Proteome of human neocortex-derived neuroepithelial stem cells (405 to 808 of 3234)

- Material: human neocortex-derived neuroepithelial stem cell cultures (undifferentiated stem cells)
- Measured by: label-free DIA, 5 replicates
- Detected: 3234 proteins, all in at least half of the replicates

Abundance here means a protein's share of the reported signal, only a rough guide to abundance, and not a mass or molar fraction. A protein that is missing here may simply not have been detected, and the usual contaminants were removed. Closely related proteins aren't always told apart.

| rank | gene | accession | amount (%) |
| --- | --- | --- | --- |
| 405 | PGK2 | P07205 | 0.055 |
| 406 | HNRNPH3 | P31942 | 0.055 |
| 407 | TRIM28 | Q13263 | 0.055 |
| 408 | H2AZ2 | Q71UI9 | 0.055 |
| 409 | PSMC1 | P62191 | 0.055 |
| 410 | RPL17 | P18621 | 0.055 |
| 411 | CLTA | P09496 | 0.055 |
| 412 | DARS1 | P14868 | 0.055 |
| 413 | DCTN2 | Q13561 | 0.054 |
| 414 | PCMT1 | P22061 | 0.054 |
| 415 | SEPTIN2 | Q15019 | 0.054 |
| 416 | ATP6V1A | P38606 | 0.054 |
| 417 | RAD23B | P54727 | 0.054 |
| 418 | LMAN2 | Q12907 | 0.054 |
| 419 | ETFB | P38117 | 0.054 |
| 420 | PSMB7 | Q99436 | 0.053 |
| 421 | CAPN1 | P07384 | 0.053 |
| 422 | UBE2M | P61081 | 0.053 |
| 423 | PSMD11 | O00231 | 0.053 |
| 424 | HSD17B4 | P51659 | 0.053 |
| 425 | ARPC2 | O15144 | 0.052 |
| 426 | PRKDC | P78527 | 0.052 |
| 427 | EIF4H | Q15056 | 0.052 |
| 428 | AARS1 | P49588 | 0.052 |
| 429 | NARS1 | O43776 | 0.052 |
| 430 | PABPC1L | Q4VXU2 | 0.052 |
| 431 | ALDH2 | P05091 | 0.051 |
| 432 | FABP5 | Q01469 | 0.051 |
| 433 | XRCC5 | P13010 | 0.051 |
| 434 | ASAH1 | Q13510 | 0.051 |
| 435 | PAFAH1B1 | P43034 | 0.051 |
| 436 | APEH | P13798 | 0.051 |
| 437 | SEC61B | P60468 | 0.051 |
| 438 | MANF | P55145 | 0.051 |
| 439 | DDX3X | O00571 | 0.051 |
| 440 | RPL38 | P63173 | 0.051 |
| 441 | PPP2R1A | P30153 | 0.051 |
| 442 | ITGB1 | P05556 | 0.051 |
| 443 | SSBP1 | Q04837 | 0.05 |
| 444 | PRDX4 | Q13162 | 0.05 |
| 445 | NONO | Q15233 | 0.05 |
| 446 | SRI | P30626 | 0.05 |
| 447 | ENAH | Q8N8S7 | 0.05 |
| 448 | HEXB | P07686 | 0.05 |
| 449 | FDPS | P14324 | 0.049 |
| 450 | RPS23 | P62266 | 0.049 |
| 451 | MAPRE1 | Q15691 | 0.049 |
| 452 | STRAP | Q9Y3F4 | 0.049 |
| 453 | RBMX | P38159 | 0.049 |
| 454 | PPP1CB | P62140 | 0.049 |
| 455 | HEXA | P06865 | 0.049 |
| 456 | CSE1L | P55060 | 0.049 |
| 457 | RPL32 | P62910 | 0.048 |
| 458 | PSME1 | Q06323 | 0.048 |
| 459 | GNAI3 | P08754 | 0.048 |
| 460 | GLOD4 | Q9HC38 | 0.048 |
| 461 | SPTBN1 | Q01082 | 0.048 |
| 462 | ACAT1 | P24752 | 0.048 |
| 463 | RPL9 | P32969 | 0.048 |
| 464 | AP2M1 | Q96CW1 | 0.048 |
| 465 | RARS1 | P54136 | 0.048 |
| 466 | PRPS1 | P60891 | 0.048 |
| 467 | PLEC | Q15149 | 0.048 |
| 468 | ACADVL | P49748 | 0.048 |
| 469 | PSMD14 | O00487 | 0.047 |
| 470 | PABPC3 | Q9H361 | 0.047 |
| 471 | RPL13AP3 | Q6NVV1 | 0.047 |
| 472 | CAP2 | P40123 | 0.047 |
| 473 | MYOF | Q9NZM1 | 0.047 |
| 474 | NME2 | P22392 | 0.047 |
| 475 | SFXN1 | Q9H9B4 | 0.047 |
| 476 | RDX | P35241 | 0.047 |
| 477 | SEPTIN7 | Q16181 | 0.047 |
| 478 | CTNND1 | O60716 | 0.047 |
| 479 | KHDRBS1 | Q07666 | 0.046 |
| 480 | HP1BP3 | Q5SSJ5 | 0.046 |
| 481 | AHSA1 | O95433 | 0.046 |
| 482 | SCD | O00767 | 0.046 |
| 483 | NPC2 | P61916 | 0.046 |
| 484 | VAT1 | Q99536 | 0.046 |
| 485 | SSB | P05455 | 0.046 |
| 486 | RTCB | Q9Y3I0 | 0.045 |
| 487 | TMEM43 | Q9BTV4 | 0.045 |
| 488 | IDH2 | P48735 | 0.045 |
| 489 | RPS10 | P46783 | 0.045 |
| 490 | CSTB | P04080 | 0.045 |
| 491 | ACP1 | P24666 | 0.045 |
| 492 | HMGCS1 | Q01581 | 0.045 |
| 493 | PTK7 | Q13308 | 0.045 |
| 494 | RPS4Y2 | Q8TD47 | 0.045 |
| 495 | COL6A1 | P12109 | 0.044 |
| 496 | RBBP4 | Q09028 | 0.044 |
| 497 | UQCRC2 | P22695 | 0.044 |
| 498 | FKBP4 | Q02790 | 0.044 |
| 499 | DDX3Y | O15523 | 0.044 |
| 500 | RAB18 | Q9NP72 | 0.044 |
| 501 | ATP2A2 | P16615 | 0.044 |
| 502 | NAP1L4 | Q99733 | 0.044 |
| 503 | EIF3C | Q99613 | 0.044 |
| 504 | MVP | Q14764 | 0.044 |
| 505 | HMGB1P1 | B2RPK0 | 0.044 |
| 506 | LGALS3 | P17931 | 0.044 |
| 507 | PSMD2 | Q13200 | 0.044 |
| 508 | PSMD8 | P48556 | 0.043 |
| 509 | ATXN10 | Q9UBB4 | 0.043 |
| 510 | FH | P07954 | 0.043 |
| 511 | UGDH | O60701 | 0.043 |
| 512 | DDX1 | Q92499 | 0.043 |
| 513 | HSD17B12 | Q53GQ0 | 0.043 |
| 514 | DDB1 | Q16531 | 0.043 |
| 515 | ENO2 | P09104 | 0.043 |
| 516 | SEC22B | O75396 | 0.043 |
| 517 | DECR1 | Q16698 | 0.043 |
| 518 | U2AF2 | P26368 | 0.043 |
| 519 | PSMD3 | O43242 | 0.043 |
| 520 | CAPRIN1 | Q14444 | 0.043 |
| 521 | IVD | P26440 | 0.042 |
| 522 | SPTAN1 | Q13813 | 0.042 |
| 523 | ATIC | P31939 | 0.042 |
| 524 | RAB5C | P51148 | 0.042 |
| 525 | FKBP2 | P26885 | 0.042 |
| 526 | USP14 | P54578 | 0.042 |
| 527 | CPSF1 | Q10570 | 0.042 |
| 528 | CYCS | P99999 | 0.042 |
| 529 | ACADM | P11310 | 0.042 |
| 530 | FEN1 | P39748 | 0.042 |
| 531 | TARDBP | Q13148 | 0.042 |
| 532 | OCIAD1 | Q9NX40 | 0.042 |
| 533 | FLNC | Q14315 | 0.042 |
| 534 | USP5 | P45974 | 0.041 |
| 535 | COX4I1 | P13073 | 0.041 |
| 536 | CAPNS2 | Q96L46 | 0.041 |
| 537 | SERPINB6 | P35237 | 0.041 |
| 538 | SRSF6 | Q13247 | 0.041 |
| 539 | GSR | P00390 | 0.041 |
| 540 | DTYMK | P23919 | 0.041 |
| 541 | CDC42 | P60953 | 0.041 |
| 542 | NME1 | P15531 | 0.041 |
| 543 | EPRS1 | P07814 | 0.04 |
| 544 | GOT1 | P17174 | 0.04 |
| 545 | PYGB | P11216 | 0.04 |
| 546 | EIF3B | P55884 | 0.04 |
| 547 | SCP2 | P22307 | 0.04 |
| 548 | RPL34 | P49207 | 0.04 |
| 549 | CTNNB1 | P35222 | 0.04 |
| 550 | CHCHD3 | Q9NX63 | 0.04 |
| 551 | PPP1CA | P62136 | 0.04 |
| 552 | PAIP1 | Q9H074 | 0.04 |
| 553 | NAGK | Q9UJ70 | 0.04 |
| 554 | EIF4G1 | Q04637 | 0.04 |
| 555 | PSMB4 | P28070 | 0.04 |
| 556 | ATP5PO | P48047 | 0.039 |
| 557 | ANP32B | Q92688 | 0.039 |
| 558 | H1-10 | Q92522 | 0.039 |
| 559 | DDX17 | Q92841 | 0.039 |
| 560 | OLA1 | Q9NTK5 | 0.039 |
| 561 | PBXIP1 | Q96AQ6 | 0.039 |
| 562 | FBL | P22087 | 0.039 |
| 563 | EIF4B | P23588 | 0.038 |
| 564 | GARS1 | P41250 | 0.038 |
| 565 | ISYNA1 | Q9NPH2 | 0.038 |
| 566 | PSMA2 | P25787 | 0.038 |
| 567 | NPEPPSL1 | A6NEC2 | 0.038 |
| 568 | SRP14 | P37108 | 0.038 |
| 569 | DHCR24 | Q15392 | 0.038 |
| 570 | CBR1 | P16152 | 0.038 |
| 571 | LEMD2 | Q8NC56 | 0.038 |
| 572 | PSMD4 | P55036 | 0.038 |
| 573 | GSTO1 | P78417 | 0.038 |
| 574 | BCAP31 | P51572 | 0.037 |
| 575 | NNT | Q13423 | 0.037 |
| 576 | GPD2 | P43304 | 0.037 |
| 577 | HSPH1 | Q92598 | 0.037 |
| 578 | LARS1 | Q9P2J5 | 0.037 |
| 579 | DLD | P09622 | 0.037 |
| 580 | TPD52L2 | O43399 | 0.037 |
| 581 | PDAP1 | Q13442 | 0.037 |
| 582 | GPI | P06744 | 0.037 |
| 583 | NPEPPS | P55786 | 0.037 |
| 584 | YARS1 | P54577 | 0.037 |
| 585 | PSMA5 | P28066 | 0.037 |
| 586 | MATR3 | P43243 | 0.037 |
| 587 | ME1 | P48163 | 0.037 |
| 588 | HDLBP | Q00341 | 0.037 |
| 589 | HNRNPR | O43390 | 0.037 |
| 590 | SEC61A2 | Q9H9S3 | 0.037 |
| 591 | BLVRA | P53004 | 0.037 |
| 592 | LRPPRC | P42704 | 0.036 |
| 593 | DDAH2 | O95865 | 0.036 |
| 594 | CPNE3 | O75131 | 0.036 |
| 595 | DDX6 | P26196 | 0.036 |
| 596 | AP2B1 | P63010 | 0.036 |
| 597 | ALDH3A2 | P51648 | 0.036 |
| 598 | SEC31A | O94979 | 0.036 |
| 599 | MVD | P53602 | 0.036 |
| 600 | EIF3I | Q13347 | 0.036 |
| 601 | LTA4H | P09960 | 0.036 |
| 602 | PSMA1 | P25786 | 0.036 |
| 603 | DUT | P33316 | 0.036 |
| 604 | API5 | Q9BZZ5 | 0.036 |
| 605 | KARS1 | Q15046 | 0.036 |
| 606 | RHOC | P08134 | 0.036 |
| 607 | LAP3 | P28838 | 0.036 |
| 608 | NUDT5 | Q9UKK9 | 0.035 |
| 609 | PREP | P48147 | 0.035 |
| 610 | IMPA1 | P29218 | 0.035 |
| 611 | ESYT1 | Q9BSJ8 | 0.035 |
| 612 | RRM1 | P23921 | 0.035 |
| 613 | NSFL1C | Q9UNZ2 | 0.035 |
| 614 | PGLS | O95336 | 0.035 |
| 615 | FERMT2 | Q96AC1 | 0.035 |
| 616 | SKP1 | P63208 | 0.035 |
| 617 | STT3A | P46977 | 0.035 |
| 618 | RBM8A | Q9Y5S9 | 0.035 |
| 619 | ERP44 | Q9BS26 | 0.035 |
| 620 | THY1 | P04216 | 0.035 |
| 621 | PSMD7 | P51665 | 0.035 |
| 622 | RBM14 | Q96PK6 | 0.035 |
| 623 | SRSF9 | Q13242 | 0.035 |
| 624 | GSS | P48637 | 0.035 |
| 625 | FKBP10 | Q96AY3 | 0.034 |
| 626 | PEPD | P12955 | 0.034 |
| 627 | EPHB3 | P54753 | 0.034 |
| 628 | SARS1 | P49591 | 0.034 |
| 629 | ANXA7 | P20073 | 0.034 |
| 630 | SNRPD2 | P62316 | 0.034 |
| 631 | CLIC4 | Q9Y696 | 0.034 |
| 632 | IPO5 | O00410 | 0.034 |
| 633 | RECQL | P46063 | 0.034 |
| 634 | GTF2I | P78347 | 0.034 |
| 635 | PARP1 | P09874 | 0.034 |
| 636 | UBA2 | Q9UBT2 | 0.034 |
| 637 | VPS26A | O75436 | 0.034 |
| 638 | RCC2 | Q9P258 | 0.034 |
| 639 | NIBAN2 | Q96TA1 | 0.034 |
| 640 | PDHB | P11177 | 0.034 |
| 641 | RANGAP1 | P46060 | 0.034 |
| 642 | RCC1 | P18754 | 0.034 |
| 643 | ERH | P84090 | 0.033 |
| 644 | CYB5R3 | P00387 | 0.033 |
| 645 | APRT | P07741 | 0.033 |
| 646 | DYNC1LI2 | O43237 | 0.033 |
| 647 | ETF1 | P62495 | 0.033 |
| 648 | GJA1 | P17302 | 0.033 |
| 649 | ARL3 | P36405 | 0.033 |
| 650 | OTUB1 | Q96FW1 | 0.033 |
| 651 | IMPDH2 | P12268 | 0.033 |
| 652 | SSRP1 | Q08945 | 0.033 |
| 653 | CACYBP | Q9HB71 | 0.033 |
| 654 | SBDS | Q9Y3A5 | 0.033 |
| 655 | RDH11 | Q8TC12 | 0.033 |
| 656 | RCN1 | Q15293 | 0.033 |
| 657 | PEA15 | Q15121 | 0.032 |
| 658 | XPO1 | O14980 | 0.032 |
| 659 | PPM1G | O15355 | 0.032 |
| 660 | EIF3D | O15371 | 0.032 |
| 661 | BCAM | P50895 | 0.032 |
| 662 | DPP3 | Q9NY33 | 0.032 |
| 663 | UPF1 | Q92900 | 0.032 |
| 664 | SLC3A2 | P08195 | 0.032 |
| 665 | HMGB2 | P26583 | 0.032 |
| 666 | PPP1R12A | O14974 | 0.032 |
| 667 | UGGT1 | Q9NYU2 | 0.032 |
| 668 | SUPT16H | Q9Y5B9 | 0.032 |
| 669 | CDK1 | P06493 | 0.032 |
| 670 | SRP9 | P49458 | 0.032 |
| 671 | PFKL | P17858 | 0.032 |
| 672 | GLRX3 | O76003 | 0.032 |
| 673 | AGPS | O00116 | 0.032 |
| 674 | SEC23A | Q15436 | 0.031 |
| 675 | HARS1 | P12081 | 0.031 |
| 676 | NEFL | P07196 | 0.031 |
| 677 | SNX3 | O60493 | 0.031 |
| 678 | CPT1A | P50416 | 0.031 |
| 679 | EIF3F | O00303 | 0.031 |
| 680 | MAT2A | P31153 | 0.031 |
| 681 | SNRPA1 | P09661 | 0.031 |
| 682 | RAC1 | P63000 | 0.031 |
| 683 | FLOT2 | Q14254 | 0.031 |
| 684 | PSME2 | Q9UL46 | 0.031 |
| 685 | AP1B1 | Q10567 | 0.031 |
| 686 | DLST | P36957 | 0.031 |
| 687 | UGP2 | Q16851 | 0.031 |
| 688 | EIF4E | P06730 | 0.031 |
| 689 | MCAM | P43121 | 0.031 |
| 690 | NXN | Q6DKJ4 | 0.031 |
| 691 | FLNB | O75369 | 0.03 |
| 692 | DEK | P35659 | 0.03 |
| 693 | ACSL3 | O95573 | 0.03 |
| 694 | NSF | P46459 | 0.03 |
| 695 | ARL6IP5 | O75915 | 0.03 |
| 696 | S100A13 | Q99584 | 0.03 |
| 697 | RRBP1 | Q9P2E9 | 0.03 |
| 698 | SF3B1 | O75533 | 0.03 |
| 699 | CAST | P20810 | 0.03 |
| 700 | EIF3A | Q14152 | 0.03 |
| 701 | HK2 | P52789 | 0.03 |
| 702 | NUDT4 | Q9NZJ9 | 0.03 |
| 703 | HSPA1L | P34931 | 0.03 |
| 704 | TECR | Q9NZ01 | 0.03 |
| 705 | PSMB2 | P49721 | 0.03 |
| 706 | NAPA | P54920 | 0.03 |
| 707 | P3H1 | Q32P28 | 0.03 |
| 708 | GRHPR | Q9UBQ7 | 0.03 |
| 709 | ME2 | P23368 | 0.03 |
| 710 | ANXA4 | P09525 | 0.03 |
| 711 | SH3BGRL | O75368 | 0.03 |
| 712 | VARS1 | P26640 | 0.03 |
| 713 | PSMC6 | P62333 | 0.03 |
| 714 | SUCLA2 | Q9P2R7 | 0.03 |
| 715 | ARPC3 | O15145 | 0.03 |
| 716 | ANXA11 | P50995 | 0.029 |
| 717 | AKR1A1 | P14550 | 0.029 |
| 718 | SNRNP200 | O75643 | 0.029 |
| 719 | SLC25A4 | P12235 | 0.029 |
| 720 | SCCPDH | Q8NBX0 | 0.029 |
| 721 | PRKAR2A | P13861 | 0.029 |
| 722 | RPS17 | P08708 | 0.029 |
| 723 | HNRNPF | P52597 | 0.029 |
| 724 | FLOT1 | O75955 | 0.029 |
| 725 | AP2A1 | O95782 | 0.029 |
| 726 | PSMD1 | Q99460 | 0.029 |
| 727 | PTBP1 | P26599 | 0.029 |
| 728 | IRGQ | Q8WZA9 | 0.029 |
| 729 | MCTS1 | Q9ULC4 | 0.029 |
| 730 | MCM2 | P49736 | 0.029 |
| 731 | IPO9 | Q96P70 | 0.029 |
| 732 | CAMK2D | Q13557 | 0.029 |
| 733 | H1-3 | P16402 | 0.029 |
| 734 | RTN3 | O95197 | 0.029 |
| 735 | NAP1L1 | P55209 | 0.028 |
| 736 | HNRNPUL1 | Q9BUJ2 | 0.028 |
| 737 | PUF60 | Q9UHX1 | 0.028 |
| 738 | ALDH18A1 | P54886 | 0.028 |
| 739 | AK1 | P00568 | 0.028 |
| 740 | CNP | P09543 | 0.028 |
| 741 | CUTA | O60888 | 0.028 |
| 742 | MCM5 | P33992 | 0.028 |
| 743 | PRPF8 | Q6P2Q9 | 0.028 |
| 744 | LSM8 | O95777 | 0.028 |
| 745 | PDHA1 | P08559 | 0.028 |
| 746 | LPP | Q93052 | 0.028 |
| 747 | EEF1E1 | O43324 | 0.028 |
| 748 | SF3A1 | Q15459 | 0.028 |
| 749 | LIMCH1 | Q9UPQ0 | 0.028 |
| 750 | COL11A1 | P12107 | 0.028 |
| 751 | KLC1 | Q07866 | 0.028 |
| 752 | TLN2 | Q9Y4G6 | 0.028 |
| 753 | MCM3 | P25205 | 0.028 |
| 754 | CDK6 | Q00534 | 0.028 |
| 755 | PLOD3 | O60568 | 0.028 |
| 756 | CSDE1 | O75534 | 0.028 |
| 757 | RAP1GDS1 | P52306 | 0.027 |
| 758 | CNPY2 | Q9Y2B0 | 0.027 |
| 759 | NOP56 | O00567 | 0.027 |
| 760 | SNU13 | P55769 | 0.027 |
| 761 | GFUS | Q13630 | 0.027 |
| 762 | PRPF19 | Q9UMS4 | 0.027 |
| 763 | NUCB1 | Q02818 | 0.027 |
| 764 | RANBP1 | P43487 | 0.027 |
| 765 | DYNC1I2 | Q13409 | 0.027 |
| 766 | ELOB | Q15370 | 0.027 |
| 767 | MT-CO2 | P00403 | 0.027 |
| 768 | NPLOC4 | Q8TAT6 | 0.027 |
| 769 | ETFA | P13804 | 0.027 |
| 770 | EIF3L | Q9Y262 | 0.027 |
| 771 | GLG1 | Q92896 | 0.027 |
| 772 | DLAT | P10515 | 0.027 |
| 773 | MOGS | Q13724 | 0.027 |
| 774 | CIRBP | Q14011 | 0.027 |
| 775 | BUB3 | O43684 | 0.027 |
| 776 | MACF1 | Q9UPN3 | 0.027 |
| 777 | MARCKSL1 | P49006 | 0.027 |
| 778 | WARS1 | P23381 | 0.027 |
| 779 | GSTM3 | P21266 | 0.027 |
| 780 | FXR1 | P51114 | 0.027 |
| 781 | CKAP4 | Q07065 | 0.027 |
| 782 | ARFIP1 | P53367 | 0.027 |
| 783 | DHX15 | O43143 | 0.027 |
| 784 | MAPK3 | P27361 | 0.027 |
| 785 | HACD3 | Q9P035 | 0.027 |
| 786 | SAR1A | Q9NR31 | 0.027 |
| 787 | WDR77 | Q9BQA1 | 0.026 |
| 788 | HPRT1 | P00492 | 0.026 |
| 789 | PGM1 | P36871 | 0.026 |
| 790 | TNPO1 | Q92973 | 0.026 |
| 791 | TMX3 | Q96JJ7 | 0.026 |
| 792 | CRTAP | O75718 | 0.026 |
| 793 | PLP2 | Q04941 | 0.026 |
| 794 | PRXL2A | Q9BRX8 | 0.026 |
| 795 | DCTN1 | Q14203 | 0.026 |
| 796 | ALDH9A1 | P49189 | 0.026 |
| 797 | OGDH | Q02218 | 0.026 |
| 798 | PSMC4 | P43686 | 0.026 |
| 799 | SPCS2 | Q15005 | 0.026 |
| 800 | SYNM | O15061 | 0.026 |
| 801 | PGRMC2 | O15173 | 0.026 |
| 802 | TOP1 | P11387 | 0.026 |
| 803 | RO60 | P10155 | 0.026 |
| 804 | SGTA | O43765 | 0.026 |
| 805 | MARS1 | P56192 | 0.026 |
| 806 | GET3 | O43681 | 0.026 |
| 807 | GALNT2 | Q10471 | 0.026 |
| 808 | PABPN1 | Q86U42 | 0.026 |